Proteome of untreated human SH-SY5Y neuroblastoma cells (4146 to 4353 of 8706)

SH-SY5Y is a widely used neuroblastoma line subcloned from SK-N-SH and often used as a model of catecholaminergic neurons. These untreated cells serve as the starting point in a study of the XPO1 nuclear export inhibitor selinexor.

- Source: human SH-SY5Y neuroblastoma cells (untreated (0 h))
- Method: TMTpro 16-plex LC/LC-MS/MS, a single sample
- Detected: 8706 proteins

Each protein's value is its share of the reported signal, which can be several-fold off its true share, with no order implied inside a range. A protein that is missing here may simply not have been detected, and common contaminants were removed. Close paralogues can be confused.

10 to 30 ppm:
gene name,name
AAR2,Protein AAR2 homolog
ABCA3,Phospholipid-transporting ATPase ABCA3
ACAP2,"Arf-GAP with coiled-coil, ANK repeat and PH domain-containing protein 2"
ADCYAP1R1,Pituitary adenylate cyclase-activating polypeptide type I receptor
AGO1,Protein argonaute-1
AHDC1,Transcription factor Gibbin
ALG5,Dolichyl-phosphate beta-glucosyltransferase
ALMS1,Centrosome-associated protein ALMS1
ANAPC5,Anaphase-promoting complex subunit 5
ANKMY2,Ankyrin repeat and MYND domain-containing protein 2
ANKRD28,Serine/threonine-protein phosphatase 6 regulatory ankyrin repeat subunit A
APBB1,Amyloid beta precursor protein binding family B member 1
ARHGAP21,Rho GTPase-activating protein 21
ARPP19,cAMP-regulated phosphoprotein 19
ATG3,Ubiquitin-like-conjugating enzyme ATG3
ATG7,Ubiquitin-like modifier-activating enzyme ATG7
ATP2B2,Plasma membrane calcium-transporting ATPase 2
ATP6V1H,V-type proton ATPase subunit H
AURKB,Aurora kinase B
B4DIJ8,"cDNA FLJ59898, highly similar to Sideroflexin-5"
B4DPC0,"cDNA FLJ52713, moderately similar to Mus musculus leucine rich repeat (in FLII) interacting protein 1 (Lrrfip1), mRNA"
B4DVE2,"cDNA FLJ57498, highly similar to Homo sapiens mitochondrial ribosomal protein L2 (MRPL2), mRNA"
B4E0Q9,Protein transport protein SEC23
B7Z7U9,"cDNA FLJ50917, highly similar to Propionyl-CoA carboxylase beta chain, mitochondrial"
BECN1,Beclin-1
BPNT2,"Golgi-resident adenosine 3',5'-bisphosphate 3'-phosphatase"
C11orf68,UPF0696 protein C11orf68
CABIN1,Calcineurin-binding protein cabin-1
CAMK1D,Calcium/calmodulin-dependent protein kinase type 1D
CBLL1,E3 ubiquitin-protein ligase Hakai
CCNB2,G2/mitotic-specific cyclin-B2
CCNYL1,Cyclin-Y-like protein 1
CDC123,Translation initiation factor eIF2 assembly protein
CELF4,CUGBP Elav-like family member 4
CEP41,Centrosomal protein of 41 kDa
CEP78,Centrosomal protein of 78 kDa
CFAP298-TCP10L,CFAP298-TCP10L readthrough
CHCHD2P9,"Putative coiled-coil-helix-coiled-coil-helix domain-containing protein CHCHD2P9, mitochondrial"
CIT,Citron Rho-interacting kinase
CLCC1,Chloride channel CLIC-like protein 1
CLPTM1L,Lipid scramblase CLPTM1L
COL24A1,Collagen alpha-1(XXIV) chain
COL2A1,Collagen alpha-1(II) chain
CTSB,Cathepsin B
CYP51A1,Lanosterol 14-alpha demethylase
DCC1,Sister chromatid cohesion protein DCC1
DLG2,Disks large homolog 2
DPH1,2-(3-amino-3-carboxypropyl)histidine synthase subunit 1
DUSP11,RNA/RNP complex-1-interacting phosphatase
ECHDC3,"Enoyl-CoA hydratase domain-containing protein 3, mitochondrial"
EI24,Etoposide-induced protein 2.4 homolog
EIF2AK4,eIF-2-alpha kinase GCN2
EML6,Echinoderm microtubule-associated protein-like 6
ERCC6L,DNA excision repair protein ERCC-6-like
EXOSC8,Exosome complex component RRP43
EXOSC9,Exosome complex component RRP45
FAM169A,Soluble lamin-associated protein of 75 kDa
FHOD1,FH1/FH2 domain-containing protein 1
FIBP,Acidic fibroblast growth factor intracellular-binding protein
FNDC3A,Fibronectin type-III domain-containing protein 3A
FOCAD,Focadhesin
GCFC2,Intron Large complex component GCFC2
GHDC,GH3 domain-containing protein
GPATCH1,G patch domain-containing protein 1
GSK3A,Glycogen synthase kinase-3 alpha
GTPBP6,Putative GTP-binding protein 6
HERC4,Probable E3 ubiquitin-protein ligase HERC4
HEXIM1,Protein HEXIM1
HMGXB4,HMG domain-containing protein 4
HPCA,Neuron-specific calcium-binding protein hippocalcin
HSF1,Heat shock factor protein 1
ICE1,Little elongation complex subunit 1
IFT140,Intraflagellar transport protein 140 homolog
IFT74,Intraflagellar transport protein 74 homolog
IRF2BP2,Interferon regulatory factor 2-binding protein 2
IRS2,Insulin receptor substrate 2
ISL1,Insulin gene enhancer protein ISL-1
ITSN2,Intersectin-2
IVNS1ABP,Influenza virus NS1A-binding protein
JMJD1C,Probable JmjC domain-containing histone demethylation protein 2C
KAT6B,Histone acetyltransferase KAT6B
KCTD3,BTB/POZ domain-containing protein KCTD3
KIAA1549L,UPF0606 protein KIAA1549L
KNSTRN,Small kinetochore-associated protein
LIMD2,LIM domain-containing protein 2
LRCH4,Leucine-rich repeat and calponin homology domain-containing protein 4
LSM12,Protein LSM12
MAP3K7,Mitogen-activated protein kinase kinase kinase 7
MED12L,Mediator of RNA polymerase II transcription subunit 12-like protein
MED15,Mediator of RNA polymerase II transcription subunit 15
MLLT3,Protein AF-9
MOSPD2,Motile sperm domain-containing protein 2
MPP3,MAGUK p55 subfamily member 3
MRPL55,Large ribosomal subunit protein mL55
MRPS12,Small ribosomal subunit protein uS12m
MTARC1,Mitochondrial amidoxime-reducing component 1
MTERF1,"Transcription termination factor 1, mitochondrial"
MYO6,Unconventional myosin-VI
NAT14,Probable N-acetyltransferase 14
NCALD,Neurocalcin-delta
NCBP2AS2,Protein NCBP2AS2
NDEL1,Nuclear distribution protein nudE-like 1
NDUFA3,NADH dehydrogenase [ubiquinone] 1 alpha subcomplex subunit 3
NDUFAF1,"Complex I intermediate-associated protein 30, mitochondrial"
NEK7,Serine/threonine-protein kinase Nek7
NEK9,Serine/threonine-protein kinase Nek9
NFS1,Cysteine desulfurase
NME7,Nucleoside diphosphate kinase homolog 7
NMT1,Glycylpeptide N-tetradecanoyltransferase 1
NOL4L,Nucleolar protein 4-like
NRDC,Nardilysin
PDIA5,Protein disulfide-isomerase A5
PDXDC1,Pyridoxal-dependent decarboxylase domain-containing protein 1
PELI1,E3 ubiquitin-protein ligase pellino homolog 1
PELP1_4607390_429aa,
PEX1,Peroxisomal ATPase PEX1
PHF5A,PHD finger-like domain-containing protein 5A
PIK3C2A,Phosphatidylinositol 4-phosphate 3-kinase C2 domain-containing subunit alpha
PIMREG,Protein PIMREG
POLR1B,DNA-directed RNA polymerase I subunit RPA2
PPIL3,Peptidyl-prolyl cis-trans isomerase-like 3
PPP1R12C,Protein phosphatase 1 regulatory subunit 12C
PPP2R5E,Serine/threonine-protein phosphatase 2A 56 kDa regulatory subunit epsilon isoform
PRKCD,Protein kinase C delta type
PRRC2B,Protein PRRC2B
PRRC2C_171481227_171aa,
PTGFRN,Prostaglandin F2 receptor negative regulator
PTPN2,Tyrosine-protein phosphatase non-receptor type 2
PTRH2,"Peptidyl-tRNA hydrolase 2, mitochondrial"
QDPR,Dihydropteridine reductase
QKI,KH domain-containing RNA-binding protein QKI
RABGGTA,Geranylgeranyl transferase type-2 subunit alpha
RASA2,Ras GTPase-activating protein 2
REEP2,Receptor expression-enhancing protein 2
REXO1,RNA exonuclease 1 homolog
RICTOR,Rapamycin-insensitive companion of mTOR
RPF1,Ribosome production factor 1
RPS6KB1,Ribosomal protein S6 kinase beta-1
RPUSD3,Mitochondrial mRNA pseudouridine synthase RPUSD3
RTCA,RNA 3'-terminal phosphate cyclase
SAAL1,Protein SAAL1
SCARB1,Scavenger receptor class B member 1
SCD,Stearoyl-CoA desaturase
SCO2,"Protein SCO2 homolog, mitochondrial"
SCYL2,SCY1-like protein 2
SDE2,Splicing regulator SDE2
SEMA4C,Semaphorin-4C
SEPSECS,O-phosphoseryl-tRNA(Sec) selenium transferase
SEPTIN3,Neuronal-specific septin-3
SF3A3,Splicing factor 3A subunit 3
SH2D3C,SH2 domain-containing protein 3C
SHROOM2,Protein Shroom2
SIX3,Homeobox protein SIX3
SLAIN1,SLAIN motif-containing protein 1
SLC25A29,Mitochondrial basic amino acids transporter
SLC27A1,Long-chain fatty acid transport protein 1
SLC6A15,Sodium-dependent neutral amino acid transporter B(0)AT2
SMAD4,Mothers against decapentaplegic homolog 4
SNIP1,Smad nuclear-interacting protein 1
SNTB1,Beta-1-syntrophin
SNX1,Sorting nexin-1
SNX11,Sorting nexin-11
SPG11,Spatacsin
STRN3,Striatin-3
STX17,Syntaxin-17
TANC1,Protein TANC1
TBC1D9B,TBC1 domain family member 9B
TDP2,Tyrosyl-DNA phosphodiesterase 2
THSD7A,Thrombospondin type-1 domain-containing protein 7A
THUMPD2,U6 snRNA (guanine-N(2))-methyltransferase THUMPD2
TIMELESS,Protein timeless homolog
TMEM106B,Transmembrane protein 106B
TMEM168,Transmembrane protein 168
TMEM30A,Cell cycle control protein 50A
TMOD3,Tropomodulin-3
TOM1,Target of Myb1 membrane trafficking protein
TPP1,Tripeptidyl-peptidase 1
TRAPPC12,Trafficking protein particle complex subunit 12
TRIM32,E3 ubiquitin-protein ligase TRIM32
TRMT2A,tRNA (uracil-5-)-methyltransferase homolog A
TSEN34,tRNA-splicing endonuclease subunit Sen34
TTC5,Tetratricopeptide repeat protein 5
UBN1,Ubinuclein-1
UFSP2,Ufm1-specific protease 2
UQCRQ,Cytochrome b-c1 complex subunit 8
URB1,Nucleolar pre-ribosomal-associated protein 1
URB2,Unhealthy ribosome biogenesis protein 2 homolog
USE1,Vesicle transport protein USE1
USP19,Ubiquitin carboxyl-terminal hydrolase 19
USP27X,Ubiquitin carboxyl-terminal hydrolase 27
USP42,Ubiquitin carboxyl-terminal hydrolase 42
VPS16,Vacuolar protein sorting-associated protein 16 homolog
VPS53,Vacuolar protein sorting-associated protein 53 homolog
WAC,WW domain-containing adapter protein with coiled-coil
WDR47,WD repeat-containing protein 47
WDR55,WD repeat-containing protein 55
XPOT,Exportin-T
XRN1,5'-3' exoribonuclease 1
XYLB,Xylulose kinase
YEATS4,YEATS domain-containing protein 4
YTHDC2,3'-5' RNA helicase YTHDC2
ZFP62,Zinc finger protein 62 homolog
ZNF292,Zinc finger protein 292
ZNF595,Zinc finger protein 595
ZNF622,Cytoplasmic 60S subunit biogenesis factor ZNF622
ZNF629,Zinc finger protein 629
ZWILCH,Protein zwilch homolog
ZYX,Zyxin